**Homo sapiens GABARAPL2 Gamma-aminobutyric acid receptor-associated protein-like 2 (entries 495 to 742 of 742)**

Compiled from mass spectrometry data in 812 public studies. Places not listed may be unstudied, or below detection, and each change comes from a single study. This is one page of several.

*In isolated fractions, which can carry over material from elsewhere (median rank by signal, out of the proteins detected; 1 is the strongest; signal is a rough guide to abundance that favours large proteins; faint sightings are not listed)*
NCI-H2081 cells, culture medium; no. 390 of 1400 (1 study)
IMR-90 cells, insoluble fraction; no. 880 of 7300 (1 study)
frontal cortex, aggregate-depleted supernatant; no. 440 of 1500 (1 study)
THP-1 macrophages, lipid droplets; no. 460 of 1600 (1 study)
Kelly cells, plasma membrane; no. 690 of 3400 (1 study)
vascular smooth muscle cells, extracellular vesicles; no. 780 of 3900 (1 study)
colorectal cancer organoids, culture medium; no. 830 of 3700 (1 study)
HEK293T cells, lysosomes; no. 750 of 2700 (1 study)
NLF cells, plasma membrane; no. 980 of 4300 (1 study)
LS1034 cells, culture medium; no. 1100 of 5700 (1 study)
SU-DHL-5 cells, chromatin; no. 880 of 3400 (1 study)
SH-SY5Y cells, plasma membrane; no. 1000 of 4600 (1 study)
HEK293T cells, REEP5-positive ER membrane vesicles; no. 960 of 3700 (1 study)
K562 cells, lysosomal insoluble fraction; no. 960 of 3600 (1 study)
brain white matter, myelin; no. 1100 of 4600 (1 study)
white matter, extracellular vesicles; no. 1000 of 3500 (1 study)
HEK293F cells, cytoplasm; no. 1400 of 5700 (1 study)
cerebral cortex, synaptoneurosomes; no. 1400 of 5400 (1 study)
spinal cord, synaptoneurosomes; no. 1400 of 5500 (1 study)
angular gyrus, sarkosyl-insoluble fraction; no. 1700 of 7500 (1 study)
K562 cells, NP-40-soluble fraction; no. 1400 of 5400 (1 study)
NGP cells, plasma membrane; no. 1500 of 5500 (1 study)
HEK293T cells, microsomes; no. 1700 of 6400 (1 study)

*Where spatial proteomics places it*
cytosol; U2OS cells, NCI-H1568 cells, NCI-H2009 cells, iNeurons
cytosol, including cytoskeleton; HCC827 cells, NCI-H322 cells, U251 cells

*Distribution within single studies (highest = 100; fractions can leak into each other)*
haematopoietic and lymphoid cancer cell lines 100, autonomic ganglia cancer cell lines 76, prostate cancer cell lines 71, soft tissue cancer cell lines 66, down to biliary tract cancer cell lines 17
BT-549 cells 100, LCC2 cells 85, MCF7 cells 70, HCC1954 cells 64, down to SK-BR-3 cells 24
BT-20 cells 100, SUM149PT cells 67, CAL-51 cells 61, MCF7 cells 59, down to HCC1419 cells 32
HCC1937 cells 100, BT-549 cells 84, MDA-MB-468 cells 64, HCC1599 cells 23, down to SUM185PE cells 18
Kupffer cells 100, hepatic stellate cells 51, liver sinusoidal endothelial cells 47
HEL92.1.7 cells 100, SIG-M5 cells 96, SET-2 cells 89, PL-21 cells 88, down to ME-1 cells 17
SK-MEL-1 cells 100, SH-4 cells 60, G-361 cells 48, SK-MEL-3 cells 44, down to RPMI-7951 cells 43
TT cells 100, COR-L24 cells 85, SU.86.86 cells 11, KYSE-270 cells 7
Jurkat cells 100, HEK293T cells 88, SK-N-AS cells 37, CAL-33 cells 18
HEK293T cells 100, U2OS cells 43, HCT116 cells 40, RPE1 cells 25
Huh7 cells 100, PH5CH hepatocytes 90, HepG2 cells 88, SNU-182 cells 81, down to HuH-1 cells 19
Jurkat cells 100, SK-MEL-147 cells 73, K562 cells 71, BLM cells 50, down to SK-MEL-2 cells 18
Jurkat cells 100, RKO cells 87, MCF7 cells 77, K562 cells 45, down to A549 cells 5
PH5CM-LTb1 cells 100, PH5CH-LTm cells 95, Huh7 cells 83, PH5CH cells 75, down to HuH-1 cells 16
fractions of HEK293T cells: REEP5-positive ER membrane vesicles 100, microsomes 67, whole 54

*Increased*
6 Gy irradiation (48 h) vs untreated, in PBRM1 knockout cells — human 1BR3-hTERT immortalized fibroblasts — 1.3× (n=2)
gemcitabine plus JNK-IN-8 vs gemcitabine alone — human A375 melanoma cells — 1.6× (n=3)
vemurafenib (24 h) vs untreated — human A375 melanoma cells — 1.7× (n=3)
PR8 wild-type influenza A virus infection vs mock — human A549 cells — 2.3× (n=6)
PR8 virus with NS1 F103/M106 infection vs mock — human A549 cells — 2× (n=6)
UNC0642 vs DMSO, SARS-CoV-2 infected — human A549-hACE2 cells — 1.4× (n=2)
EBV infection (2 days) vs uninfected — primary B cells isolated from human peripheral blood and cultured — 1.8× (n=3)
EBV infection (4 days) vs uninfected — primary B cells isolated from human peripheral blood and cultured — 2.2× (n=3)
EBV infection (7 days) vs uninfected — primary B cells isolated from human peripheral blood and cultured — 1.8× (n=3)
EBV infection (14 days) vs uninfected — primary B cells isolated from human peripheral blood and cultured — 1.7× (n=3)
EBV infection (28 days) vs uninfected — primary B cells isolated from human peripheral blood and cultured — 1.7× (n=3)
COVID-19 patients vs healthy controls — high-abundance-protein-depleted serum from adult humans — 1.6× (n=7)
paraquat (100 µM, 24 h) vs untreated — primary human brain microvascular endothelial cells — 4.1× (n=3)
SARS-CoV infection vs mock, both vehicle-treated — primary normal human bronchial epithelial cells (NHBE) grown in culture — 1.8× (n=6)
SARS-CoV-2 infection vs mock, both vehicle-treated — primary normal human bronchial epithelial cells (NHBE) grown in culture — 2.1× (n=6)
BT-549 triple-negative breast cancer cells vs non-tumorigenic MCF-10A cells — human BT-549 breast cancer cells vs human MCF-10A breast epithelial cells — 8× (n=9)
STBD1 siRNA knockdown vs control siRNA — human clear cell renal cell carcinoma (ccRCC) cell line cells — 1.6× (n=3)
day 43 vs day 0 of differentiation — human cerebral organoids derived from stem cells — 1.6× (n=4)
day 70 vs day 0 of differentiation — human cerebral organoids derived from stem cells — 1.8× (n=4)
day 120 vs day 0 of differentiation — human cerebral organoids derived from stem cells — 1.7× (n=4)
96 h after BCR stimulation vs before stimulation — primary chronic lymphocytic leukemia B cells from peripheral blood of patients, cultured ex vivo — 2.4× (n=6)
1% O2 vs 20% O2 for 7 days — primary human coronary artery endothelial cells cultured for 7 days — 2.5× (n=5)
cortical organoids (IDMA medium) vs undifferentiated iPSCs — 10-week cortical organoids differentiated from human induced pluripotent stem cells vs human induced pluripotent stem cells (UCLiOO017-A-1 line) — 3.6× (n=3)
cortical organoids (BrainPhys medium) vs undifferentiated iPSCs — 10-week cortical organoids differentiated from human induced pluripotent stem cells vs human induced pluripotent stem cells (UCLiOO017-A-1 line) — 2.3× (n=3)
Torin plus ATR inhibitor vs Torin alone — cultured human cells (FamC set) — 8.8× (n=4)
Torin plus ATR inhibitor vs Torin alone — cultured human cells (FamB set) — 4× (n=4)
conversion into adipocyte-like cells vs non-converted fibroblasts — normal human dermal fibroblasts cultured in vitro — 2.1× (n=6)
90 days of differentiation vs undifferentiated stem cells — human neocortex-derived neuroepithelial stem cell cultures — 2× (n=3)
120 days of differentiation vs undifferentiated stem cells — human neocortex-derived neuroepithelial stem cell cultures — 1.9× (n=2)
Q-VD-OPh vs DMSO vehicle — normal human epidermal keratinocytes cultured from neonatal foreskin — 1.7× (n=3)
orthochromatic stage vs polychromatophilic stage — FACS-sorted erythroid cells from in vitro differentiation of human CD34+ hematopoietic stem and progenitor cells — 1.8× (n=4)
5 µM FRB44 vs untreated — patient-derived GNS166 glioma stem cells cultured as adherent neural stem cell cultures — 2.2× (n=4)
5 µM FRB56 vs untreated — patient-derived GNS166 glioma stem cells cultured as adherent neural stem cell cultures — 2.4× (n=4)
chloroquine vs untreated — human Hap1 cells — 1.9× (n=2)
chloroquine vs untreated, both DDI2 knockout — human Hap1 cells — 1.7× (n=2)
BRG1 knockout after 8 months vs early time point — human HCT116 colorectal cancer cells — 1.7× (n=2)
MG132 vs untreated, in wild type — mitochondria isolated from human HEK293 cells — 2× (n=3)
AOX expression in COX6B1 knockout vs COX6B1 knockout — human HEK293 cells — 1.6× (n=3)
chronic heat stress 39 °C for 4 days vs 37 °C, wild type — human HEK293T cells — 1.5× (n=3)
chronic heat stress 39 °C for 4 days vs 37 °C, Hsp90α knockout — human HEK293T cells — 1.9× (n=3)
TSPAN3 overexpression vs CD63 overexpression — extracellular vesicles from human HEK-293T cells — 1.6× (n=3)
MG132 vs DMSO in complete medium — human HEK293T cells — 1.5× (n=4)
MG132 vs DMSO in cysteine-free medium — human HEK293T cells — 2.3× (n=4)
LYSET knockout vs wild type — lysosomes purified from human HEK293T cells — 6.8× (n=3)
simvastatin (25 µM, 48 h) vs vehicle control — human HepG2 cells — 2× (n=3, technical repeats)
HCMV infection (72 h) vs mock, in wild-type cells — human HFF-1 foreskin fibroblasts — 1.5× (n=4)
MG132 (from 2 h after infection) vs no MG132, in vaccinia virus infection at 12 h — human HFFF-TERT fibroblasts — 1.6× (n=3)
elesclomol with CuCl2 vs vehicle (DMSO) — human HT-1080 fibrosarcoma cells — 1.3× (n=3)
NCGC-6782 (1 µM, 24 h) vs DMSO — human HT-1080 cells — 1.8× (n=4)
50 µM mitragynine (24 h) vs DMSO vehicle — human HT-29 colorectal adenocarcinoma cells — 2.4× (n=5)
10 mM FAC with copper vs untreated — human Huh7 hepatoma cells — 1.6× (n=4)
day 7 vs day 0 of differentiation — human imBMEP-A immortalized bone marrow erythroid progenitor cells — 2.6× (n=8)
Ngn2-induced neurons (18 days) vs hiPSCs — human hiPSC-derived Ngn2-induced neurons vs human hiPSCs — 3.6× (n=2)
differentiation time point 10 vs time point 1 — human iPSC-derived NGN2-induced glutamatergic neurons — 2.6× (n=2)
day 8 vs day 0 of neuronal differentiation — H9 human embryonic stem cells differentiating into induced neurons by NGN2 induction — 1.8× (n=2)
day 10 vs day 0 of neuronal differentiation — H9 human embryonic stem cells differentiating into induced neurons by NGN2 induction — 1.5× (n=2)
day 12 vs day 0 of neuronal differentiation — H9 human embryonic stem cells differentiating into induced neurons by NGN2 induction — 1.6× (n=2)
ATG12 knockout vs wild type — day-12 induced neurons derived from human H9 embryonic stem cells — 3× (n=3)
9 days of differentiation vs undifferentiated iPSCs — human iPSC-derived NGN2-induced glial-free excitatory neurons (igNeurons) differentiated from iPSCs — 3.4× (n=3)
day 40 neurons vs undifferentiated iPSCs — human iPSC-derived NGN2-induced glial-free excitatory neurons (igNeurons) differentiated from iPSCs — 6.2× (n=3)
ATG12 knockout vs wild type — human H9 embryonic stem cell-derived induced neurons at day 20 of differentiation — 3× (n=4)
day 7 of neuronal induction vs undifferentiated iPSCs — human iPSC-derived cells carrying doxycycline-inducible NGN2, cultured feeder-free — 2.1× (n=3)
day 14 of neuronal induction vs undifferentiated iPSCs — human iPSC-derived cells carrying doxycycline-inducible NGN2, cultured feeder-free — 2× (n=3)
iPSC 201B7 vs parental dermal fibroblasts — human induced pluripotent stem cells 201B7 vs human dermal fibroblasts HDF1388 in culture — 1.7× (n=3)
day 60 vs day 5 of maturation, cTnC D65A mutant — human iPSC-derived cardiomyocytes — 2.6× (n=3)
day 14 of neuronal differentiation vs undifferentiated iPSCs — human KOLF2.1J iPSCs differentiated into neurons in culture — 2× (n=5)
day 21 of neuronal differentiation vs undifferentiated iPSCs — human KOLF2.1J iPSCs differentiated into neurons in culture — 2.2× (n=5)
day 28 of neuronal differentiation vs undifferentiated iPSCs — human KOLF2.1J iPSCs differentiated into neurons in culture — 2.2× (n=5)
day 5 vs day 0 of doxycycline-induced NGN3 differentiation — human NGN3-inducible iPSC-derived neurons (NGN3m line) differentiated in culture — 1.5× (n=3)
basal-out suspension culture vs Matrigel culture, both in differentiation medium for 6 days — human jejunal enteroids derived from adult stem cells — 3× (n=4)
erdafitinib-resistant vs parental — human JMSU1 bladder cancer cells — 1.8× (n=3)
chronic BRAF-inhibitor resistant vs parental, both DMSO-treated — human K029A melanoma cells — 2.2× (n=3)
MYLIP knockdown vs non-targeting control — lysosomes isolated by Lyso-IP from human K562 CRISPRi cells (total lysosomal extract) — 1.7× (n=3)
ATP6V1E1 knockdown vs non-targeting control — lysosomes isolated by Lyso-IP from human K562 CRISPRi cells (total lysosomal extract) — 8.9× (n=3)
lymphocyte-rich hepatocellular carcinoma vs adjacent normal tissue — formalin-fixed paraffin-embedded liver tissue from patients with hepatocellular carcinoma — 2.9× (n=13)
10 nM R1881 vs ethanol vehicle — human LNCaP cells grown in charcoal-stripped serum medium — 2× (n=3)
large cell neuroendocrine carcinoma vs adenocarcinoma — early-stage non-small cell lung cancer tumours — 1.4× (n=10)
FGF2 (24 h) vs control — human MCF-7 breast cancer cells — 1.8× (n=3)
FGF4 (24 h) vs control — human MCF-7 breast cancer cells — 1.6× (n=3)
3T3-L1A-derived extracellular vesicles (2 µg/ml, 48 h) vs untreated — human MCF-7 breast cancer cells — 1.6× (n=9)
cisplatin-resistant vs cisplatin-sensitive — human MDA-MB-231 triple-negative breast cancer cells — 1.5× (n=3)
palbociclib (7 days) vs DMSO, in serum-containing medium — human MDA-MB-231 breast cancer cells — 2.2× (n=2)
palbociclib (7 days) vs DMSO, serum-free medium for the last 24 h — human MDA-MB-231 breast cancer cells — 1.7× (n=3)
palbociclib (7 days) vs DMSO — serum-free culture medium of human MDA-MB-231 breast cancer cells — 1.6× (n=3)
PMA (96 h) vs untreated — human MO3.13 oligodendroglial cell line — 1.5× (n=3)
differentiation time point 10 vs time point 1 — human iPSC-derived patterned motor neurons — 3× (n=2)
IGF1 supplementation vs none, day 5 of differentiation — primary human myotubes differentiated in culture from skeletal muscle myoblasts in serum-free medium — 1.7× (n=4)
day 10 vs day 1 of differentiation, without IGF1 — primary human myotubes differentiated in culture from skeletal muscle myoblasts in serum-free medium — 5.9× (n=4)
day 10 vs day 1 of differentiation, with IGF1 — primary human myotubes differentiated in culture from skeletal muscle myoblasts in serum-free medium — 4.8× (n=4)
ATG9A knockout vs sgGAL4 control — human OVCAR-8 ovarian cancer cells — 2.6× (n=3)
5 uM brequinar (24 h) vs DMSO — human PaTu-8988T pancreatic cancer cells — 1.3× (n=3)
JNJ-64619178 plus indisulam (96 h) vs DMSO — human PSN1 pancreatic cancer cells — 1.7× (n=8)
day 8 vs day 0 of neuronal induction, 2D culture — human ReNcell neural stem cells differentiated into neurons — 1.9× (n=2)
day 18 vs day 0 of neuronal induction, 2D culture — human ReNcell neural stem cells differentiated into neurons — 1.9× (n=2)
differentiated vs undifferentiated, wild type — human SH-SY5Y neuroblastoma cells — 1.6× (n=3)
CDS2 knockout vs control sgRNA — human SK-MEL-2 melanoma cells — 2× (n=4)
periprosthetic joint infection vs non-infectious arthroplasty failure — sonicate fluid from arthroplasty components removed at revision surgery from people — 2.2× (n=24)
MZ1-resistant vs parental — human SUM159 breast cancer cells — 1.8× (n=4)
acidic pH 6.4 vs pH 7.4, both in hypoxia — human SW1222 colorectal cancer cells — 1.5× (n=3)
SW620 vs SW480 cells — human SW620 colorectal adenocarcinoma cells vs human SW480 colorectal adenocarcinoma cells — 1.8× (n=3)
chloroquine vs untreated — small extracellular vesicles from human triple-negative breast cancer cells — 2.6× (n=3)
chloroquine vs untreated, both in MAP1LC3B knockout — small extracellular vesicles from human triple-negative breast cancer cells — 2.9× (n=2)
1 nM R1881 for 14 h vs DMSO — human VCaP prostate cancer cells after 2 days in hormone-deprived medium — 2.3× (n=3)
1 nM R1881 for 28 h vs DMSO — human VCaP prostate cancer cells after 2 days in hormone-deprived medium — 2.6× (n=3)
reconditioning with whole blood vs decellularized — tissue-engineered human veins — 1.3× (n=15)

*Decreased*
auranofin vs untreated control — human A375 melanoma cells — 1.9× (n=3)
riboflavin-deficient vs 1 µM riboflavin medium, 96 h — human A375 melanoma cells — 1.5× (n=5)
riboflavin-deficient vs 1 µM riboflavin medium, 144 h — human A375 melanoma cells — 1.8× (n=5)
gefitinib (48 h) vs untreated, both with control siRNA — human A431 epidermoid carcinoma cells — 1.5× (n=3)
A. baumannii outer membrane vesicles (100 μg/ml, 3 h) vs PBS — human A549 lung epithelial cells — 2× (n=5)
TGS1 knockdown vs control shRNA — human acute myeloid leukaemia cells — 2.2× (n=3)
prototypic OROV BeAn infection vs mock — brain organoids derived from human induced pluripotent stem cells — 1.5× (n=3)
triple-negative breast tumor vs matched adjacent non-tumor tissue — surgically resected breast tissue from patients with triple-negative breast cancer — 1.6× (n=9)
Torin vs DMSO — cultured human cells (FamC set) — 2.6× (n=4)
Torin vs DMSO — cultured human cells (FamB set) — 2.1× (n=4)
embryoid bodies vs iPSCs — embryoid bodies differentiated from human hi12 iPSCs vs human hi12 induced pluripotent stem cells — 1.4× (n=3)
auxin-induced UPF1 depletion (24 h) vs DMSO — human HCT116 cells with auxin-inducible degron-tagged UPF1 — 1.6× (n=4)
MRPS27 knockout vs wild type — human HEK293 cells — 3.3× (n=4)
MRPS31 knockout vs wild type — human HEK293 cells — 4.3× (n=4)
BI03058451 (1 µM, 24 h) vs DMSO — human HEK293 cells — 1.6× (n=3)
cycloheximide (100 µg/ml, 24 h) vs DMSO — human HEK293 cells — 1.5× (n=3)
CC-885 (1 µM, 24 h) vs DMSO — human HEK293 cells — 1.6× (n=3)
COX6B1 knockout vs wild type — human HEK293 cells — 2.1× (n=3)
ATP5F1B knockout vs wild type — human HEK293 cells — 2.1× (n=3)
hypoxia (1% O2, 1 week) vs normoxia (21% O2) — human HEK293 wild-type cells — 3× (n=3)
doxycycline-induced SPG7 E409Q vs uninduced (DMSO) — human HEK cells with inducible His-tagged SPG7 — 1.9× (n=5)
TSPAN2 overexpression vs CD63 overexpression — extracellular vesicles from human HEK-293T cells — 2.9× (n=3)
cysteine-free vs cysteine-containing medium, non-targeting siRNA — human HEK293T cells — 1.7× (n=3)
venetoclax-azacitidine resistant subline vs parental — human HL-60 acute myeloid leukemia cells — 1.7× (n=4)
narciclasine (24 h) vs DMSO — human HMC3 microglial cells — 2× (n=3)
PHD2 and GSTP1 double knockout vs control — human HT29 colorectal cancer cells — 2× (n=3)
MERS-CoV infection (24 h) vs mock — human Huh7 hepatoma cells — 1.4× (n=3)
Zika virus infection vs mock, in empty-vector control cells — human Huh7.5 hepatoma cells transduced with lentivirus — 2× (n=4)
Inflachromene (5 days) vs untreated — proliferative early-passage human IMR90 lung fibroblasts — 2.6× (n=3)
serum starvation (0.01% FBS, 1 day) vs complete medium — proliferative early-passage human IMR90 lung fibroblasts — 1.9× (n=3)
day 4 vs day 0 of neuronal differentiation — H9 human embryonic stem cells differentiating into induced neurons by NGN2 induction — 1.3× (n=2)
Torin vs untreated, in quintuple ER-phagy receptor knockout — day-12 induced neurons derived from human H9 embryonic stem cells — 1.6× (n=3)
passage 0 vs day 17 of differentiation — human induced pluripotent stem cells differentiated into keratinocytes in culture — 1.6× (n=5)
day 4 of differentiation vs day 0 iPSCs — human Ff-I01 iPSCs differentiated into hepatocyte-like cells in 2D culture — 1.8× (n=2)
day 7 of differentiation vs day 0 iPSCs — human Ff-I01 iPSCs differentiated into hepatocyte-like cells in 2D culture — 2.7× (n=3)
day 9 of differentiation vs day 0 iPSCs — human Ff-I01 iPSCs differentiated into hepatocyte-like cells in 2D culture — 3.1× (n=3)
day 11 of differentiation vs day 0 iPSCs — human Ff-I01 iPSCs differentiated into hepatocyte-like cells in 2D culture — 2.6× (n=3); this study has 3 more such comparisons
PMA vs untreated, in SNORD127-inactivated cells — human K562 cells with SNORD127 gene inactivated — 1.9× (n=3)
PMA vs untreated, in SNORD98-inactivated cells — human K562 cells with SNORD98 gene inactivated — 1.6× (n=4)
imatinib vs untreated in K562 — human K562 chronic myeloid leukemia cells and their imatinib-resistant derivative ImR — 1.6× (n=4)
differentiation day 1 (24 h) vs proliferating myoblasts (day -1) — immortalized human KM155C25 skeletal muscle satellite cells — 1.7× (n=3)
LNCaP prostate cancer cells vs benign RWPE-1 cells, both in MEM — human LNCaP prostate cancer cells vs human RWPE-1 benign prostate epithelial cells — 2.6× (n=3)
long-term estrogen-deprived (LTED) cells in their own estrogen-free medium vs parental cells in normal medium — human MCF7 breast cancer cells — 1.6× (n=3)
long-term estrogen deprivation vs parental regular medium — human MCF7 breast cancer cells — 1.7× (n=3)
talazoparib (50 nM, 48 h) vs DMSO — human MEL202 uveal melanoma cells with SF3B1 R625G mutation — 1.4× (n=3)
YKL-06-102 (24 h) vs DMSO — human MM.1S multiple myeloma cells — 1.5× (n=2)
100 nM crenolanib vs DMSO control — human MOLM-14 acute myeloid leukemia cells — 1.5× (n=3)
DNMT3L knockout vs wild type — chromatin-enriched fraction of human H9 naive pluripotent stem cells — 2.1× (n=3)
ALKAL2 with lorlatinib vs ALKAL2 alone, 24 h — human NB1 neuroblastoma cells — 1.4× (n=2)
radioresistant OE33R vs parental radiosensitive OE33P — human OE33 oesophageal adenocarcinoma cells — 2.1× (n=4)
day 59 duct-like organoids vs day 13 pancreatic progenitors — pancreatic cells differentiated in vitro from human embryonic stem cell line HUES8 — 1.8× (n=3)
5 uM brequinar (24 h) vs DMSO — human PaTu-8902 pancreatic cancer cells — 1.3× (n=3)
500 nM brequinar (7 days) vs DMSO — human PaTu-8902 pancreatic cancer cells — 1.4× (n=3)
5 uM brequinar (7 days) vs DMSO — human PaTu-8902 pancreatic cancer cells — 2.4× (n=3)
compound T (48 h) vs DMSO — human PC3 cells — 1.5× (n=3)
diclofenac (6 h) vs untreated — primary human hepatocytes in culture — 1.5× (n=3)
erythrocytes vs circulating reticulocytes — human erythrocytes isolated from peripheral blood vs human circulating reticulocytes isolated from peripheral blood — 2.2× (n=4)
48 h after enzymatic dissociation vs undissociated monolayer — human induced pluripotent stem cell-derived retinal pigment epithelium monolayers — 1.4× (n=3)
KSFM vs MEM culture medium in RWPE-1 cells — human RWPE-1 benign prostate epithelial cells — 1.9× (n=3)
differentiation for 10 days vs undifferentiated, wild type — human SH-SY5Y neuroblastoma cells — 1.7× (n=3)
2 days after wounding vs 1 day after wounding — full-thickness skin biopsies from leg wounds of healthy older adults — 1.7× (n=14)
MVA infection (4 h) vs mock-infected (4 h) — PMA-differentiated human THP-1 macrophages — 1.7× (n=2)
MVA infection (12 h) vs mock-infected (12 h) — PMA-differentiated human THP-1 macrophages — 1.9× (n=2)
MVA infection with cytosine arabinoside (12 h) vs mock-infected (12 h) — PMA-differentiated human THP-1 macrophages — 1.7× (n=2)
heat-inactivated MVA (12 h) vs mock-infected (12 h) — PMA-differentiated human THP-1 macrophages — 1.6× (n=2)
PMA-differentiated M0 macrophages vs undifferentiated THP-1 monocytes — PMA-differentiated human THP-1 macrophages vs human THP-1 cells — 1.6× (n=3)
Nutlin-3a (24 h) vs DMSO, in parental cells — human U2OS osteosarcoma cells — 1.5× (n=10)
TA shRNA knockdown vs no knockdown, both with doxycycline for 9 days — human WaGa Merkel cell carcinoma cells — 2.9× (n=3)
TA shRNA knockdown vs wild type (10 days) — human WaGa Merkel cell carcinoma cells — 2.7× (n=3)
aging vs control — human WI-38 fibroblast cells — 2.2×

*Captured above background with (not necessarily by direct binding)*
p62 pull-down vs IgG control, untreated cells — anti-p62 immunoprecipitates from human A549 cells vs IgG control immunoprecipitates from human A549 cells — 9.5× (n=4)
HA lysosome IP vs FLAG control IP, both mepazine-treated — lysosome immunoprecipitates (LysoIP, HA-tagged) from patient-derived glioblastoma stem-like cells vs FLAG-tag control immunoprecipitates from patient-derived glioblastoma stem-like cells — quantified only in HA mepazine (n=4)
PARP10 pull-down vs control pull-down — His-PARP10 pull-downs from human HCT116 cell lysate — 3× (n=4)
APEX2-ULK1 vs APEX2 alone, both with non-targeting siRNA — APEX2 proximity-labelling streptavidin pull-downs from human HEK293 Flp-In T-REx cells — 4× (n=3)
APEX2-ULK1 vs APEX2 alone, both with FIP200 siRNA — APEX2 proximity-labelling streptavidin pull-downs from human HEK293 Flp-In T-REx cells — 3.2× (n=3)
TMEM192-3xHA vs TMEM192-2xFLAG IP, in parental cells — lysosome immunoprecipitations from human 293T cells expressing tagged TMEM192 — quantified only in PAR HA LysoIP (n=4)
TMEM192-3xHA vs TMEM192-2xFLAG IP, in TECPR2 mutant cells — lysosome immunoprecipitations from human 293T cells expressing tagged TMEM192 — quantified only in MUT HA LysoIP (n=4)
ARL6IP1-FAM134B heterodimer (V1-ARL6IP1/V2-FAM134B) pull-down vs Venus control — GFP-Trap pull-downs from human HEK293T cells transiently expressing split-Venus constructs — quantified only in Heterodimer (n=3)
FAM134B BiCAP pull-down vs control vector pull-down — anti-GFP BiCAP pull-downs from human HEK293T cells co-expressing V1 and V2 constructs — 27× (n=3)
FAM134B BiCAP pull-down vs control vector pull-down, both with Torin 1 — anti-GFP BiCAP pull-downs from human HEK293T cells co-expressing V1 and V2 constructs — 24× (n=3)
Vn-IRGQ-Vc-GABARAPL2 pull-down vs VnVc control pull-down, untreated — anti-GFP pull-downs from human HEK293T cells expressing Vn-IRGQ and Vc-GABARAPL2 vs anti-GFP pull-downs from human HEK293T cells expressing VnVc-ORF control — 6700× (n=3, technical repeats)
Vn-IRGQ-Vc-GABARAPL2 pull-down vs VnVc control pull-down, both under EBSS starvation with bafilomycin A1 for the bait only — anti-GFP pull-downs from human HEK293T cells expressing Vn-IRGQ and Vc-GABARAPL2 vs anti-GFP pull-downs from human HEK293T cells expressing VnVc-ORF control — 4700× (n=3, technical repeats)
GFP-GABARAP pull-down vs GFP-3xFLAG alone — anti-GFP pull-downs from human MCF-7 cells expressing doxycycline-induced GFP-tagged proteins — quantified only in GABARAP (n=4)

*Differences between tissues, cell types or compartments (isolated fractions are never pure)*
late vs early endosomes, infected without amphotericin B — Homo sapiens A549 cells — 2.5× higher (n=3)
primary adipocytes vs stromal vascular fraction — Homo sapiens — 1.6× lower (n=7)
nucleus vs cytosol, resting cells — Homo sapiens CD4+ T cells — 1.9× lower (n=3)
membrane/organelle fraction vs cytosol, resting cells — Homo sapiens CD4+ T cells — 1.6× lower (n=3)
isolated cerebral vessels vs bulk cortical tissue — cortical brain tissue of healthy adult humans — 7.8× lower (n=4)
fibroblasts vs iPSCs — Homo sapiens — 1.3× higher (n=3)
foreskin fibroblasts vs HS980 embryonic stem cells — Homo sapiens — 1.3× lower (n=3)
nuclear vs cytoplasmic fraction, mock-infected — Homo sapiens foreskin fibroblasts — 1.9× lower (n=3)
nuclear fraction vs cytoplasmic fraction — Homo sapiens HEK293F cells — 3.3× lower (n=4)
hepatic stellate cells vs hepatocytes — Homo sapiens — quantified only in Stellate cells (n=3)
HLE cells vs PH5CH hepatocytes — Homo sapiens — 1.9× lower (n=3)
hiPS cells vs HEK293 cells, both carrying inducible KRAB-dCas9 — Homo sapiens — 2.6× lower (n=3)
neurites vs somata, wild-type ZNF804A — Homo sapiens iPSC-derived cortical neurons — 1.6× higher (n=5)
100,000 g pellet vs 10,000 g pellet — extracellular vesicles from conditioned medium of human Jurkat cells — 3.6× lower (n=3)
nucleus vs cytosol — human neural stem cells — 1.6× lower (n=4)
hSYN1::dTomato+ neurons vs SOX2::EGFP+ progenitors at day 60 — Homo sapiens — 1.3× higher (n=3)
PC3 vs 22RV1 cells, both vehicle controls in full medium — Homo sapiens — 1.8× lower (n=2)

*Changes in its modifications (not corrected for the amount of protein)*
K82 ubiquitination (GlyGly-Lys) (P60520): SARS-CoV-2 infection (24 h) vs mock — human A549-ACE2 cells — quantified only in SARS-CoV-2 24 h (n=4)
K97 ubiquitination (diGly remnant on lysine) (P60520): CCNF knockout vs wild type — human SH-SY5Y cells — 1.8× higher (n=4)
S10 phosphorylation (P60520): cisplatin for 24 h vs untreated, V5-CT45 cells — human OVCAR5 ovarian cancer cells — 8.4× lower (n=4)